Serine/arginine repetitive matrix protein 4 (SRRM4) in Homo sapiens

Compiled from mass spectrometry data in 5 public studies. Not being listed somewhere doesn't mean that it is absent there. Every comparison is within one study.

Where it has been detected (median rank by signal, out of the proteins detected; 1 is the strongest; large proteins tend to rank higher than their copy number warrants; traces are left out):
* D283 Med cells — rank 5300 of 9600 (1 study)

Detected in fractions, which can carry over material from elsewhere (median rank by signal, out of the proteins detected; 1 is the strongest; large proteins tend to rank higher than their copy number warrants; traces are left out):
* MDA-MB-231 cells, mitochondria — rank 360 of 2100 (1 study)
* T47D cells, mitochondria — rank 490 of 2100 (1 study)
* MCF-12F cells, mitochondria — rank 550 of 2100 (1 study)

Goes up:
* human KOLF2.1J iPSCs differentiated into neurons in culture; day 3 of neuronal differentiation vs undifferentiated iPSCs: quantified only in day 3 (n=5)
* human KOLF2.1J iPSCs differentiated into neurons in culture; day 7 of neuronal differentiation vs undifferentiated iPSCs: quantified only in day 7 (n=5)
* human KOLF2.1J iPSCs differentiated into neurons in culture; day 10 of neuronal differentiation vs undifferentiated iPSCs: quantified only in day 10 (n=5)
* human KOLF2.1J iPSCs differentiated into neurons in culture; day 14 of neuronal differentiation vs undifferentiated iPSCs: quantified only in day 14 (n=5); this study has 2 more such comparisons

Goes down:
* human iPSC-derived (KOLF2.1J) neurons differentiated for 21 days; H1N1 (MOI 5, 48 h) vs mock infection: 2.4x (n=3)

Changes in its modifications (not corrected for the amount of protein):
* S311 phosphorylation (A7MD48): human pluripotent stem cells differentiating into cerebral organoids; 8 days vs 0 min of differentiation: 3.9x higher (n=4)
* S500 phosphorylation (A7MD48): human pluripotent stem cells differentiating into cerebral organoids; 8 days vs 0 min of differentiation: 6.2x higher (n=4)